krt8.1.L (Keratin, type II cytoskeletal 8) in Xenopus laevis

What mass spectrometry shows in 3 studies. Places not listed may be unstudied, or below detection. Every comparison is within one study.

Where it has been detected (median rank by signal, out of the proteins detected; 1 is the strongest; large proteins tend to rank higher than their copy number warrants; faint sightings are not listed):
* oocytes — #510 of 5100 (1 study)
* D11 blastomere — #280 of 430 (1 study)

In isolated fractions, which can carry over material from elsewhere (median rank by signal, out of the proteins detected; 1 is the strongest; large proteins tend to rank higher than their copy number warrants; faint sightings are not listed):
* egg extract, chromatin — #170 of 1200 (1 study)

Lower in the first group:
* Rev1 depletion vs mock depletion, on UV-C treated sperm chromatin, in chromatin-bound proteins from sperm chromatin incubated in Xenopus laevis egg extract: 1.8× (n=4)

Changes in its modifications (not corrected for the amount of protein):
* S19 phosphorylation (A0A974DRN8): Gwl depletion vs control antibody, 4 h after germinal vesicle breakdown, in progesterone-matured Xenopus laevis oocytes injected with HA-TRIM21 mRNA: 9.9× lower (n=5)
* S503 phosphorylation (A0A974DRN8): Gwl depletion vs control antibody, at germinal vesicle breakdown, in progesterone-matured Xenopus laevis oocytes injected with HA-TRIM21 mRNA: 26× lower (n=5)
* S503 phosphorylation (A0A974DRN8): Gwl depletion vs control antibody, 4 h after germinal vesicle breakdown, in progesterone-matured Xenopus laevis oocytes injected with HA-TRIM21 mRNA: 16× lower (n=5)